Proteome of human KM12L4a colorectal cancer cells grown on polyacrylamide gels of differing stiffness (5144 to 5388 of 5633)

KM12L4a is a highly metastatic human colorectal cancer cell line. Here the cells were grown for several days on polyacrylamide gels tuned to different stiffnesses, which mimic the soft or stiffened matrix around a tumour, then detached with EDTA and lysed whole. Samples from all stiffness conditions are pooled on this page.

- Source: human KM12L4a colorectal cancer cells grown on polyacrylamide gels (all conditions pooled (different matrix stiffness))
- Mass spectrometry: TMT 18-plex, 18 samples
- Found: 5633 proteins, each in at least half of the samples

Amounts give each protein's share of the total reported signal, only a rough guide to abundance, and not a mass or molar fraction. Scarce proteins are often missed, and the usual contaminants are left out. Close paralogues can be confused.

rank	gene	share (ppm)
5144	SIX4/SIX5	5
5145	TMED1	4.9
5146	SMAD2/SMAD3	4.9
5147	PLEKHG1	4.9
5148	PLEKHA2	4.9
5149	TRERF1	4.9
5150	KANSL2	4.9
5151	SELENOT	4.9
5152	TRAPPC2B/TRAPPC2	4.9
5153	DPH5	4.9
5154	MYBL2	4.8
5155	PRODH	4.8
5156	TOR4A	4.8
5157	AKR7A3	4.8
5158	ANXA10	4.8
5159	GP2	4.8
5160	CAMKK2	4.8
5161	GNB1L	4.8
5162	NUDCD2	4.8
5163	VPS16	4.8
5164	AGAP1	4.8
5165	TUBGCP4	4.8
5166	WDR35	4.8
5167	INAVA	4.8
5168	ZHX1	4.8
5169	CFAP97	4.7
5170	ZFP64	4.7
5171	NDUFAF5	4.7
5172	PAN2	4.7
5173	CENPH	4.7
5174	ZNF84	4.7
5175	PLCD1	4.7
5176	NEURL4	4.6
5177	PAXIP1	4.6
5178	PAFAH2	4.6
5179	TTC27	4.6
5180	DLG5	4.6
5181	KDM1B	4.6
5182	RUBCN	4.6
5183	SNX29	4.6
5184	RNF31	4.6
5185	TMCC3	4.6
5186	MED12	4.6
5187	RMDN2	4.6
5188	BORCS6	4.6
5189	FBXO11	4.6
5190	POM121C/POM121	4.5
5191	NGLY1	4.5
5192	B3GLCT	4.5
5193	SHB	4.5
5194	ASTE1	4.5
5195	PACS1	4.5
5196	OGFOD3	4.5
5197	ZFYVE21	4.5
5198	AKAP7	4.5
5199	TSPYL2	4.5
5200	HLA-B	4.5
5201	FAM204A	4.5
5202	FBXO9	4.5
5203	CFAP36	4.5
5204	MCAT	4.5
5205	YJU2B	4.5
5206	CLNS1A	4.5
5207	TNRC18	4.4
5208	RASGRF2	4.4
5209	ARHGAP42	4.4
5210	NAXE	4.4
5211	DHX34	4.4
5212	MFSD6	4.4
5213	USP25	4.4
5214	CDAN1	4.3
5215	LNX1	4.3
5216	IFT172	4.3
5217	DCP2	4.3
5218	PRR12	4.3
5219	ATG9A	4.3
5220	HSD17B7	4.3
5221	AFF1	4.3
5222	VPS37B	4.3
5223	GPA33	4.2
5224	ANKRD54	4.2
5225	R3HCC1L	4.2
5226	TRMT10A	4.2
5227	CBLB	4.2
5228	STAT2	4.2
5229	MTRR	4.2
5230	MTFP1	4.2
5231	ZNF562/ZNF561	4.2
5232	TRMU	4.2
5233	ADGRG1	4.1
5234	MRPL32	4.1
5235	SAMD9	4.1
5236	TUBD1	4.1
5237	NUDT7	4.1
5238	FARP2	4.1
5239	PDCD7	4
5240	PASK	4
5241	TRIM5	4
5242	TANGO6	4
5243	SYBU	4
5244	AGGF1	4
5245	BOD1L1	3.9
5246	EFNB2	3.9
5247	PHAF1	3.9
5248	RC3H1	3.9
5249	TMEM168	3.9
5250	SPG21	3.9
5251	YEATS2	3.9
5252	UXS1	3.9
5253	SORBS2	3.9
5254	SP100	3.9
5255	FOXM1	3.8
5256	WDR83	3.8
5257	RPS6KA4	3.8
5258	SHROOM3	3.8
5259	PJA2	3.8
5260	ACTR6	3.8
5261	DIP2A	3.8
5262	FBH1	3.8
5263	ARAP1	3.8
5264	DCAF5	3.8
5265	UGT1A6	3.8
5266	SOD3	3.7
5267	HMGCR	3.7
5268	PLEKHM2	3.7
5269	CEP68	3.7
5270	DAPK1	3.7
5271	ENGASE	3.7
5272	HERPUD1	3.7
5273	TUT1	3.7
5274	TMEM237	3.6
5275	WASHC2C	3.6
5276	DSG3	3.6
5277	VMA21	3.6
5278	NCOA3	3.6
5279	ARHGEF18	3.6
5280	IGSF8	3.6
5281	NUP42	3.6
5282	SOX13	3.6
5283	TSR3	3.5
5284	PRR14L	3.5
5285	KDM3A	3.5
5286	SLC20A2	3.5
5287	MAPDA	3.5
5288	SENP6	3.5
5289	BAIAP2	3.5
5290	EIF2AK3	3.5
5291	FAM117B	3.5
5292	MRPL41	3.4
5293	PDE8A	3.4
5294	MALT1	3.4
5295	NTRK2	3.4
5296	SORBS1	3.4
5297	MAML1	3.4
5298	DOT1L	3.3
5299	BICD1	3.3
5300	PIGG	3.3
5301	TP53I3	3.3
5302	ATG101	3.3
5303	RUFY2	3.3
5304	TSEN34	3.3
5305	GAB1	3.3
5306	RAD17	3.3
5307	RGPD8/RGPD5	3.3
5308	PIK3R2	3.3
5309	COX11	3.2
5310	MVB12A	3.2
5311	NR2C1/NR2C2	3.2
5312	FAM135A	3.2
5313	ETV3	3.2
5314	TICRR	3.2
5315	ZNF771	3.2
5316	MTFR1	3.2
5317	SIPA1L2	3.2
5318	SLC19A1	3.1
5319	ZFC3H1	3.1
5320	IFT88	3.1
5321	ARHGEF10L	3.1
5322	LRCH4	3.1
5323	PSMG3	3.1
5324	MEAK7	3.1
5325	EPHX4	3.1
5326	MTBP	3.1
5327	PRORP	3.1
5328	ARMCX5	3.1
5329	SIGMAR1	3.1
5330	MRM1	3.1
5331	RUFY3	3
5332	TPCN1	3
5333	ASH1L	3
5334	GDPD3	3
5335	MIER3	3
5336	TASOR	3
5337	LRRC8D	3
5338	TAF1C	3
5339	WIPI2	3
5340	GCAT	3
5341	BID	3
5342	ZBTB33	3
5343	ASAP1	3
5344	TTC33	2.9
5345	HDDC2	2.9
5346	ERBB2	2.9
5347	APOBEC3B/APOBEC3A	2.9
5348	XRCC3	2.9
5349	LRP1	2.9
5350	LARP1B	2.9
5351	MND1	2.9
5352	ACAD10	2.9
5353	IFT70B/IFT70A	2.9
5354	MIGA1	2.9
5355	PRAG1	2.8
5356	IFRD2	2.8
5357	MYO10	2.8
5358	CTC1	2.8
5359	ASMTL	2.8
5360	MIDEAS	2.8
5361	AMACR	2.8
5362	ZSWIM8	2.7
5363	ABCB10	2.7
5364	KATNIP	2.7
5365	CENPS	2.7
5366	INPP4B	2.7
5367	ZYG11B	2.7
5368	ARHGEF38	2.7
5369	PPFIA3	2.7
5370	ZBTB11	2.7
5371	GNPDA2	2.7
5372	NPAT	2.6
5373	TMUB1	2.6
5374	LAMA5	2.6
5375	PLEKHH3	2.6
5376	EXTL3	2.6
5377	ARID5B	2.6
5378	UHRF2	2.6
5379	ZNF432	2.6
5380	NISCH	2.5
5381	PPM1F	2.5
5382	DCTPP1	2.5
5383	STX16	2.5
5384	RLF	2.5
5385	TMCO4	2.5
5386	PTPRA	2.5
5387	PBX3	2.5
5388	TIMM17B	2.5